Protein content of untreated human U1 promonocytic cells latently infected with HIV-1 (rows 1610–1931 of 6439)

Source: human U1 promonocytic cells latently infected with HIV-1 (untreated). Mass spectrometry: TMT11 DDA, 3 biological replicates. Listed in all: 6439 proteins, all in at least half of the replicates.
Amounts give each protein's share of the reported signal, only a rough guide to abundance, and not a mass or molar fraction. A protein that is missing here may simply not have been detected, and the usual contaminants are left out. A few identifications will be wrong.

| symbol | description | share (%) |
| --- | --- | --- |
| COPZ1 | Coatomer subunit zeta-1 | 0.012 |
| UTP6 | U3 small nucleolar RNA-associated protein 6 homolog | 0.012 |
| PCBP2 | Poly(rC)-binding protein 2 | 0.012 |
| PRRC1 | Protein PRRC1 | 0.012 |
| ITGA5 | Integrin alpha-5 | 0.012 |
| HCK | Tyrosine-protein kinase HCK | 0.012 |
| RAB44 | Ras-related protein Rab-44 | 0.012 |
| TMX2 | Thioredoxin-related transmembrane protein 2 | 0.012 |
| PDLIM7 | PDZ and LIM domain protein 7 | 0.012 |
| ZNF326 | DBIRD complex subunit ZNF326 | 0.012 |
| DENND3 | DENN domain-containing protein 3 | 0.012 |
| G3BP2 | Ras GTPase-activating protein-binding protein 2 | 0.012 |
| PGM3 | Phosphoacetylglucosamine mutase | 0.012 |
| PLRG1 | Pleiotropic regulator 1 | 0.012 |
| GPD1L | Glycerol-3-phosphate dehydrogenase 1-like protein | 0.012 |
| COPS5 | COP9 signalosome complex subunit 5 | 0.012 |
| GTF3C1 | General transcription factor 3C polypeptide 1 | 0.012 |
| UQCRB | Cytochrome b-c1 complex subunit 7 | 0.012 |
| TXLNG | Gamma-taxilin | 0.012 |
| GYG1 | Glycogenin-1 | 0.012 |
| NFKB1 | Nuclear factor NF-kappa-B p105 subunit | 0.012 |
| SIRPA | Tyrosine-protein phosphatase non-receptor type substrate 1 | 0.012 |
| PABPN1 | Polyadenylate-binding protein 2 | 0.012 |
| DDX19A | ATP-dependent RNA helicase DDX19A | 0.012 |
| NBAS | NBAS subunit of NRZ tethering complex | 0.012 |
| IDI1 | Isopentenyl-diphosphate Delta-isomerase 1 | 0.012 |
| NUP62 | Nuclear pore glycoprotein p62 | 0.012 |
| SRSF10 | Serine/arginine-rich splicing factor 10 | 0.012 |
| LYPLA2 | Acyl-protein thioesterase 2 | 0.012 |
| GNS | N-acetylglucosamine-6-sulfatase | 0.012 |
| RPLP1 | Large ribosomal subunit protein P1 | 0.012 |
| MAD1L1 | Mitotic spindle assembly checkpoint protein MAD1 | 0.012 |
| RFC1 | Replication factor C subunit 1 | 0.012 |
| OSBPL8 | Oxysterol-binding protein-related protein 8 | 0.012 |
| MAP2K2 | Dual specificity mitogen-activated protein kinase kinase 2 | 0.012 |
| SKIC2 | Superkiller complex protein 2 | 0.012 |
| ABCB7 | Iron-sulfur clusters transporter ABCB7, mitochondrial | 0.012 |
| SQSTM1 | Sequestosome-1 | 0.012 |
| AIF1 | Allograft inflammatory factor 1 | 0.012 |
| RAB1B | Ras-related protein Rab-1B | 0.012 |
| GTF3C4 | General transcription factor 3C polypeptide 4 | 0.012 |
| BRK1 | Protein BRICK1 | 0.012 |
| MTOR | Serine/threonine-protein kinase mTOR | 0.012 |
| POLD2 | DNA polymerase delta subunit 2 | 0.012 |
| DCPS | m7GpppX diphosphatase | 0.012 |
| CHMP2A | Charged multivesicular body protein 2a | 0.012 |
| UTP14A | U3 small nucleolar RNA-associated protein 14 homolog A | 0.012 |
| COX6B1 | Cytochrome c oxidase subunit 6B1 | 0.012 |
| CSRP1 | Cysteine and glycine-rich protein 1 | 0.012 |
| MAIP1 | m-AAA protease-interacting protein 1, mitochondrial | 0.012 |
| ARMT1 | Damage-control phosphatase ARMT1 | 0.012 |
| MPST | 3-mercaptopyruvate sulfurtransferase | 0.012 |
| CLPX | ATP-dependent clpX-like chaperone, mitochondrial | 0.012 |
| LARS2 | Leucine--tRNA ligase, mitochondrial | 0.012 |
| PGP | Glycerol-3-phosphate phosphatase | 0.012 |
| NMD3 | 60S ribosomal export protein NMD3 | 0.012 |
| GET3 | ATPase GET3 | 0.012 |
| COA7 | Cytochrome c oxidase assembly factor 7 | 0.012 |
| CDC23 | Cell division cycle protein 23 homolog | 0.012 |
| KCNAB2 | Voltage-gated potassium channel subunit beta-2 | 0.012 |
| PSMD10 | 26S proteasome non-ATPase regulatory subunit 10 | 0.012 |
| GK | Glycerol kinase | 0.012 |
| GSS | Glutathione synthetase | 0.012 |
| PIK3CD | Phosphatidylinositol 4,5-bisphosphate 3-kinase catalytic subunit delta isoform | 0.012 |
| WDR18 | WD repeat-containing protein 18 | 0.012 |
| NIPSNAP2 | Protein NipSnap homolog 2 | 0.011 |
| LSM6 | U6 snRNA-associated Sm-like protein LSm6 | 0.011 |
| TARS2 | Threonine--tRNA ligase, mitochondrial | 0.011 |
| NDUFA9 | NADH dehydrogenase [ubiquinone] 1 alpha subcomplex subunit 9, mitochondrial | 0.011 |
| ALDOC | Fructose-bisphosphate aldolase C | 0.011 |
| CSTF1 | Cleavage stimulation factor subunit 1 | 0.011 |
| TBCD | Tubulin-specific chaperone D | 0.011 |
| HGS | Hepatocyte growth factor-regulated tyrosine kinase substrate | 0.011 |
| DIDO1 | Death-inducer obliterator 1 | 0.011 |
| ECHDC1 | Ethylmalonyl-CoA decarboxylase | 0.011 |
| AHCYL1 | S-adenosylhomocysteine hydrolase-like protein 1 | 0.011 |
| RRS1 | Ribosome biogenesis regulatory protein homolog | 0.011 |
| EDC3 | Enhancer of mRNA-decapping protein 3 | 0.011 |
| DHX36 | ATP-dependent DNA/RNA helicase DHX36 | 0.011 |
| RIOX2 | Ribosomal oxygenase 2 | 0.011 |
| VAPB | Vesicle-associated membrane protein-associated protein B/C | 0.011 |
| SEC23A | Protein transport protein Sec23A | 0.011 |
| NUP85 | Nuclear pore complex protein Nup85 | 0.011 |
| PSMG1 | Proteasome assembly chaperone 1 | 0.011 |
| PPP6R1 | Serine/threonine-protein phosphatase 6 regulatory subunit 1 | 0.011 |
| DPY30 | Protein dpy-30 homolog | 0.011 |
| RPRD2 | Regulation of nuclear pre-mRNA domain-containing protein 2 | 0.011 |
| TSFM | Elongation factor Ts, mitochondrial | 0.011 |
| PPIL4 | Peptidyl-prolyl cis-trans isomerase-like 4 | 0.011 |
| SCFD1 | Sec1 family domain-containing protein 1 | 0.011 |
| NOB1 | RNA-binding protein NOB1 | 0.011 |
| RAC1 | Ras-related C3 botulinum toxin substrate 1 | 0.011 |
| UHRF1 | E3 ubiquitin-protein ligase UHRF1 | 0.011 |
| ACAA1 | 3-ketoacyl-CoA thiolase, peroxisomal | 0.011 |
| COX6C | Cytochrome c oxidase subunit 6C | 0.011 |
| RBBP6 | E3 ubiquitin-protein ligase RBBP6 | 0.011 |
| UQCRQ | Cytochrome b-c1 complex subunit 8 | 0.011 |
| UBE2O | (E3-independent) E2 ubiquitin-conjugating enzyme | 0.011 |
| MICOS13 | MICOS complex subunit MIC13 | 0.011 |
| NCBP2 | Nuclear cap-binding protein subunit 2 | 0.011 |
| AP3M1 | AP-3 complex subunit mu-1 | 0.011 |
| YTHDC1 | YTH domain-containing protein 1 | 0.011 |
| NCAPG2 | Condensin-2 complex subunit G2 | 0.011 |
| NADK2 | NAD kinase 2, mitochondrial | 0.011 |
| MIF | Macrophage migration inhibitory factor | 0.011 |
| UBFD1 | Ubiquitin domain-containing protein UBFD1 | 0.011 |
| AASDHPPT | L-aminoadipate-semialdehyde dehydrogenase-phosphopantetheinyl transferase | 0.011 |
| ACOX1 | Peroxisomal acyl-coenzyme A oxidase 1 | 0.011 |
| DNAJB11 | DnaJ homolog subfamily B member 11 | 0.011 |
| ARHGAP4 | Rho GTPase-activating protein 4 | 0.011 |
| EIF2B5 | Translation initiation factor eIF2B subunit epsilon | 0.011 |
| ANAPC1 | Anaphase-promoting complex subunit 1 | 0.011 |
| UBE3A | Ubiquitin-protein ligase E3A | 0.011 |
| HTT | Huntingtin | 0.011 |
| DCTN3 | Dynactin subunit 3 | 0.011 |
| PTPA | Serine/threonine-protein phosphatase 2A activator | 0.011 |
| TRIP12 | E3 ubiquitin-protein ligase TRIP12 | 0.011 |
| TRIP13 | Pachytene checkpoint protein 2 homolog | 0.011 |
| STRN | Striatin | 0.011 |
| BUD31 | Protein BUD31 homolog | 0.011 |
| KDM2A | Lysine-specific demethylase 2A | 0.011 |
| BCCIP | BRCA2 and CDKN1A-interacting protein | 0.011 |
| NCOR1 | Nuclear receptor corepressor 1 | 0.011 |
| CPOX | Oxygen-dependent coproporphyrinogen-III oxidase, mitochondrial | 0.011 |
| NOC4L | Nucleolar complex protein 4 homolog | 0.011 |
| NAA25 | N-alpha-acetyltransferase 25, NatB auxiliary subunit | 0.011 |
| DARS2 | Aspartate--tRNA ligase, mitochondrial | 0.011 |
| GAR1 | H/ACA ribonucleoprotein complex subunit 1 | 0.011 |
| THOC1 | THO complex subunit 1 | 0.011 |
| ACACA | Acetyl-CoA carboxylase 1 | 0.011 |
| CTDP1 | RNA polymerase II subunit A C-terminal domain phosphatase | 0.011 |
| VPS4A | Vacuolar protein sorting-associated protein 4A | 0.011 |
| GALK1 | Galactokinase | 0.011 |
| CCDC47 | PAT complex subunit CCDC47 | 0.011 |
| SEH1L | Nucleoporin SEH1 | 0.011 |
| LARP7 | La-related protein 7 | 0.011 |
| ZPR1 | Zinc finger protein ZPR1 | 0.011 |
| IRF2BP1 | Interferon regulatory factor 2-binding protein 1 | 0.011 |
| MEMO1 | Protein MEMO1 | 0.011 |
| GNAI3 | Guanine nucleotide-binding protein G(i) subunit alpha-3 | 0.011 |
| GLB1 | Beta-galactosidase | 0.011 |
| GRHPR | Glyoxylate reductase/hydroxypyruvate reductase | 0.011 |
| CCDC12 | Coiled-coil domain-containing protein 12 | 0.011 |
| SLC7A5 | Large neutral amino acids transporter small subunit 1 | 0.011 |
| SNRPF | Small nuclear ribonucleoprotein F | 0.011 |
| KPNA3 | Importin subunit alpha-4 | 0.011 |
| RAD21 | Double-strand-break repair protein rad21 homolog | 0.011 |
| CTSS | Cathepsin S | 0.011 |
| PCM1 | Pericentriolar material 1 protein | 0.011 |
| THOC5 | THO complex subunit 5 | 0.011 |
| EIF4G3 | Eukaryotic translation initiation factor 4 gamma 3 | 0.011 |
| ADA2 | Adenosine deaminase 2 | 0.011 |
| EIF2B2 | Translation initiation factor eIF2B subunit beta | 0.011 |
| PAF1 | RNA polymerase II-associated factor 1 homolog | 0.011 |
| VPS36 | Vacuolar protein-sorting-associated protein 36 | 0.011 |
| USP47 | Ubiquitin carboxyl-terminal hydrolase 47 | 0.011 |
| IRGQ | Immunity-related GTPase family Q protein | 0.011 |
| SSR4 | Translocon-associated protein subunit delta | 0.011 |
| LUZP1 | Leucine zipper protein 1 | 0.011 |
| IRS2 | Insulin receptor substrate 2 | 0.011 |
| MESD | LRP chaperone MESD | 0.011 |
| PPME1 | Protein phosphatase methylesterase 1 | 0.011 |
| ACTR1A | Alpha-centractin | 0.011 |
| RBM15 | RNA-binding protein 15 | 0.011 |
| PDCD6 | Programmed cell death protein 6 | 0.011 |
| ANKFY1 | Rabankyrin-5 | 0.011 |
| PAPOLA | Poly(A) polymerase alpha | 0.011 |
| RALB | Ras-related protein Ral-B | 0.011 |
| TRAPPC3 | Trafficking protein particle complex subunit 3 | 0.011 |
| TFIP11 | Tuftelin-interacting protein 11 | 0.011 |
| COX7B | Cytochrome c oxidase subunit 7B, mitochondrial | 0.011 |
| CENPF | Centromere protein F | 0.011 |
| USP4 | Ubiquitin carboxyl-terminal hydrolase 4 | 0.011 |
| P3H1 | Prolyl 3-hydroxylase 1 | 0.011 |
| XAB2 | Pre-mRNA-splicing factor SYF1 | 0.011 |
| NUTF2 | Nuclear transport factor 2 | 0.011 |
| NCF4 | Neutrophil cytosol factor 4 | 0.011 |
| SSR3 | Translocon-associated protein subunit gamma | 0.011 |
| TBC1D15 | TBC1 domain family member 15 | 0.011 |
| NENF | Neudesin | 0.011 |
| CDC27 | Cell division cycle protein 27 homolog | 0.011 |
| CNBP | CCHC-type zinc finger nucleic acid binding protein | 0.011 |
| CYB5R3 | NADH-cytochrome b5 reductase 3 | 0.011 |
| POLDIP3 | Polymerase delta-interacting protein 3 | 0.011 |
| TTC27 | Tetratricopeptide repeat protein 27 | 0.011 |
| NGLY1 | Peptide-N(4)-(N-acetyl-beta-glucosaminyl)asparagine amidase | 0.01 |
| LSM4 | U6 snRNA-associated Sm-like protein LSm4 | 0.01 |
| RPS28 | Small ribosomal subunit protein eS28 | 0.01 |
| NAXE | NAD(P)H-hydrate epimerase | 0.01 |
| ATXN2 | Ataxin-2 | 0.01 |
| EPS15 | Epidermal growth factor receptor substrate 15 | 0.01 |
| ATL2 | Atlastin-2 | 0.01 |
| OSTF1 | Osteoclast-stimulating factor 1 | 0.01 |
| MTHFD2 | Bifunctional methylenetetrahydrofolate dehydrogenase/cyclohydrolase, mitochondrial | 0.01 |
| DNAJC10 | DnaJ homolog subfamily C member 10 | 0.01 |
| POLA2 | DNA polymerase alpha subunit B | 0.01 |
| CLIC4 | Chloride intracellular channel protein 4 | 0.01 |
| ZW10 | Centromere/kinetochore protein zw10 homolog | 0.01 |
| RAB6A | Ras-related protein Rab-6A | 0.01 |
| PPP1R8 | Nuclear inhibitor of protein phosphatase 1 | 0.01 |
| CAPN7 | Calpain-7 | 0.01 |
| EMG1 | Ribosomal RNA small subunit methyltransferase NEP1 | 0.01 |
| PRKAR1A | cAMP-dependent protein kinase type I-alpha regulatory subunit | 0.01 |
| PDE12 | 2',5'-phosphodiesterase 12 | 0.01 |
| CMAS | N-acylneuraminate cytidylyltransferase | 0.01 |
| PHF6 | PHD finger protein 6 | 0.01 |
| RPS26 | Small ribosomal subunit protein eS26 | 0.01 |
| PTDSS1 | Phosphatidylserine synthase 1 | 0.01 |
| ACSS1 | Acetyl-coenzyme A synthetase 2-like, mitochondrial | 0.01 |
| GPX1 | Glutathione peroxidase 1 | 0.01 |
| DDX50 | ATP-dependent RNA helicase DDX50 | 0.01 |
| HGH1 | Protein HGH1 homolog | 0.01 |
| REL | Proto-oncogene c-Rel | 0.01 |
| SLC16A3 | Monocarboxylate transporter 4 | 0.01 |
| FLOT1 | Flotillin-1 | 0.01 |
| RAB27A | Ras-related protein Rab-27A | 0.01 |
| RBM12B | RNA-binding protein 12B | 0.01 |
| NUP50 | Nuclear pore complex protein Nup50 | 0.01 |
| PEX19 | Peroxisomal biogenesis factor 19 | 0.01 |
| AARS2 | Alanine--tRNA ligase, mitochondrial | 0.01 |
| SCAF4 | SR-related and CTD-associated factor 4 | 0.01 |
| ARAP1 | Arf-GAP with Rho-GAP domain, ANK repeat and PH domain-containing protein 1 | 0.01 |
| BMS1 | Ribosome biogenesis protein BMS1 homolog | 0.01 |
| TYMS | Thymidylate synthase | 0.01 |
| CSNK2B | Casein kinase II subunit beta | 0.01 |
| PEPD | Xaa-Pro dipeptidase | 0.01 |
| DPP9 | Dipeptidyl peptidase 9 | 0.01 |
| CLASP2 | CLIP-associating protein 2 | 0.01 |
| BUB1B | Mitotic checkpoint serine/threonine-protein kinase BUB1 beta | 0.01 |
| ADISSP | Adipose-secreted signaling protein | 0.01 |
| REXO2 | Oligoribonuclease, mitochondrial | 0.01 |
| MRPS22 | Small ribosomal subunit protein mS22 | 0.01 |
| FTO | Alpha-ketoglutarate-dependent dioxygenase FTO | 0.01 |
| SBNO1 | Protein strawberry notch homolog 1 | 0.01 |
| ATOX1 | Copper transport protein ATOX1 | 0.01 |
| POLR1E | DNA-directed RNA polymerase I subunit RPA49 | 0.01 |
| ARHGAP17 | Rho GTPase-activating protein 17 | 0.01 |
| BCAT2 | Branched-chain-amino-acid aminotransferase, mitochondrial | 0.01 |
| FLI1 | Friend leukemia integration 1 transcription factor | 0.01 |
| PDXDC1 | Pyridoxal-dependent decarboxylase domain-containing protein 1 | 0.01 |
| HIBADH | 3-hydroxyisobutyrate dehydrogenase, mitochondrial | 0.01 |
| HECTD1 | E3 ubiquitin-protein ligase HECTD1 | 0.01 |
| DNAJC13 | DnaJ homolog subfamily C member 13 | 0.01 |
| QTRT1 | Queuine tRNA-ribosyltransferase catalytic subunit 1 | 0.01 |
| PIK3R1 | Phosphatidylinositol 3-kinase regulatory subunit alpha | 0.01 |
| LGALS9 | Galectin-9 | 0.01 |
| DDX41 | Probable ATP-dependent RNA helicase DDX41 | 0.01 |
| TRRAP | Transformation/transcription domain-associated protein | 0.0099 |
| SMAD4 | Mothers against decapentaplegic homolog 4 | 0.0099 |
| TOMM20 | Mitochondrial import receptor subunit TOM20 homolog | 0.0099 |
| DBR1 | Lariat debranching enzyme | 0.0099 |
| UBE2I | SUMO-conjugating enzyme UBC9 | 0.0099 |
| ALDH4A1 | Delta-1-pyrroline-5-carboxylate dehydrogenase, mitochondrial | 0.0099 |
| EXOC4 | Exocyst complex component 4 | 0.0099 |
| TAF15 | TATA-binding protein-associated factor 2N | 0.0099 |
| CASP8 | Caspase-8 | 0.0098 |
| GNAS | Guanine nucleotide-binding protein G(s) subunit alpha isoforms XLas | 0.0098 |
| ATP5MG | ATP synthase F(0) complex subunit g, mitochondrial | 0.0098 |
| ARHGEF7 | Rho guanine nucleotide exchange factor 7 | 0.0098 |
| ARL8B | ADP-ribosylation factor-like protein 8B | 0.0098 |
| GAA | Lysosomal alpha-glucosidase | 0.0098 |
| DUS3L | tRNA-dihydrouridine(47) synthase [NAD(P)(+)]-like | 0.0098 |
| LSM8 | U6 snRNA-associated Sm-like protein LSm8 | 0.0098 |
| RNPS1 | RNA-binding protein with serine-rich domain 1 | 0.0098 |
| USP8 | Ubiquitin carboxyl-terminal hydrolase 8 | 0.0098 |
| ATP5ME | ATP synthase F(0) complex subunit e, mitochondrial | 0.0098 |
| RNF114 | E3 ubiquitin-protein ligase RNF114 | 0.0098 |
| HLTF | Helicase-like transcription factor | 0.0098 |
| DAGLB | Diacylglycerol lipase-beta | 0.0098 |
| TM9SF3 | Transmembrane 9 superfamily member 3 | 0.0097 |
| UBE2V1 | Ubiquitin-conjugating enzyme E2 variant 1 | 0.0097 |
| ZC3H14 | Zinc finger CCCH domain-containing protein 14 | 0.0097 |
| HEATR3 | HEAT repeat-containing protein 3 | 0.0097 |
| CNOT3 | CCR4-NOT transcription complex subunit 3 | 0.0097 |
| MRPL15 | Large ribosomal subunit protein uL15m | 0.0097 |
| TMED9 | Transmembrane emp24 domain-containing protein 9 | 0.0096 |
| TIA1 | Cytotoxic granule associated RNA binding protein TIA1 | 0.0096 |
| CHMP1A | Charged multivesicular body protein 1a | 0.0096 |
| HOMER3 | Homer protein homolog 3 | 0.0096 |
| GNG5 | Guanine nucleotide-binding protein G(I)/G(S)/G(O) subunit gamma-5 | 0.0096 |
| MSRA | Mitochondrial peptide methionine sulfoxide reductase | 0.0096 |
| SEC16A | Protein transport protein Sec16A | 0.0096 |
| NUP188 | Nucleoporin NUP188 | 0.0096 |
| MIA3 | Transport and Golgi organization protein 1 homolog | 0.0096 |
| IFI16 | Gamma-interferon-inducible protein 16 | 0.0096 |
| ESF1 | ESF1 homolog | 0.0096 |
| CHID1 | Chitinase domain-containing protein 1 | 0.0096 |
| RNF213 | E3 ubiquitin-protein ligase RNF213 | 0.0096 |
| CRYZ | Quinone oxidoreductase | 0.0096 |
| GATAD2B | Transcriptional repressor p66-beta | 0.0095 |
| PTPN23 | Tyrosine-protein phosphatase non-receptor type 23 | 0.0095 |
| AGFG1 | Arf-GAP domain and FG repeat-containing protein 1 | 0.0095 |
| TXNDC9 | Thioredoxin domain-containing protein 9 | 0.0095 |
| LZIC | Protein LZIC | 0.0095 |
| STK39 | STE20/SPS1-related proline-alanine-rich protein kinase | 0.0095 |
| EXOC1 | Exocyst complex component 1 | 0.0095 |
| LUC7L | Putative RNA-binding protein Luc7-like 1 | 0.0095 |
| STK26 | Serine/threonine-protein kinase 26 | 0.0095 |
| ACSL5 | Long-chain-fatty-acid--CoA ligase 5 | 0.0094 |
| THOC3 | THO complex subunit 3 | 0.0094 |
| CHMP2B | Charged multivesicular body protein 2b | 0.0094 |
| ITSN2 | Intersectin-2 | 0.0094 |
| SNAP29 | Synaptosomal-associated protein 29 | 0.0094 |
| NIBAN2 | Protein Niban 2 | 0.0094 |
| HSD17B11 | Estradiol 17-beta-dehydrogenase 11 | 0.0094 |
| SAMM50 | Sorting and assembly machinery component 50 homolog | 0.0094 |
| HSDL2 | Hydroxysteroid dehydrogenase-like protein 2 | 0.0094 |
| NPM3 | Nucleoplasmin-3 | 0.0094 |
| RBM28 | RNA-binding protein 28 | 0.0094 |
| APAF1 | Apoptotic protease-activating factor 1 | 0.0094 |
| ATP2A3 | Sarcoplasmic/endoplasmic reticulum calcium ATPase 3 | 0.0094 |
| SPC24 | Kinetochore protein Spc24 | 0.0093 |
| PLA2G4A | Cytosolic phospholipase A2 | 0.0093 |
| POLDIP2 | Polymerase delta-interacting protein 2 | 0.0093 |
| TOMM40 | Mitochondrial import receptor subunit TOM40 homolog | 0.0093 |
| PIGT | GPI-anchor transamidase component PIGT | 0.0093 |
| ADNP | Activity-dependent neuroprotector homeobox protein | 0.0093 |
| STAU2 | Double-stranded RNA-binding protein Staufen homolog 2 | 0.0093 |
| H2AC6 | Histone H2A type 1-C | 0.0093 |
| CYFIP1 | Cytoplasmic FMR1-interacting protein 1 | 0.0093 |
| UTP20 | Small subunit processome component 20 homolog | 0.0093 |
| ABR | Active breakpoint cluster region-related protein | 0.0093 |